Title: Bos taurus Basal cell adhesion molecule (BCAM)

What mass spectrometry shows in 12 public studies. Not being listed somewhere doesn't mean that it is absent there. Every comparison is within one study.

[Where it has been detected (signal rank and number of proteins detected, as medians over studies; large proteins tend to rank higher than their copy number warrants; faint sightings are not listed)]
• testis: rank 250 of 4400 (1 study)
• anterior pituitary: rank 910 of 3800 (1 study)
• arcuate nucleus: rank 1200 of 4300 (1 study)
• rumen epithelium: rank 1100 of 3000 (1 study)
• blastocyst: rank 1300 of 2300 (1 study)
• kidney: rank 2200 of 5200 (1 study)
• myoblasts: rank 2300 of 4800 (1 study)
• granulosa cells: rank 2400 of 4100 (1 study)

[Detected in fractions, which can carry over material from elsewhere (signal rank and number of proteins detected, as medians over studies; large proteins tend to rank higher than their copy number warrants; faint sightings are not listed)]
• heart, mitochondria: rank 840 of 3500 (1 study)
• rod outer segments, membranes: rank 810 of 2900 (1 study)

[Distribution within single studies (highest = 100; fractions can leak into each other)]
• oviduct decellularized extracellular matrix 100, endometrium decellularized extracellular matrix 77, ovarian medulla decellularized extracellular matrix 59, ovarian cortex decellularized extracellular matrix 23

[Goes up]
• estrous cycle day 8-12 vs day 5-7, in corpus luteum of German Fleckvieh dairy cows: 1.7× (n=8)
• conventional differentiation medium vs undifferentiated myoblasts in myoblast medium, in primary bovine myoblast lines derived from skeletal muscle and expanded in culture: 3.1× (n=2)

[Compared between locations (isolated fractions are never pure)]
• ovarian cortex vs ovarian medulla, in Bos taurus decellularized extracellular matrix: 2.5× lower (n=10)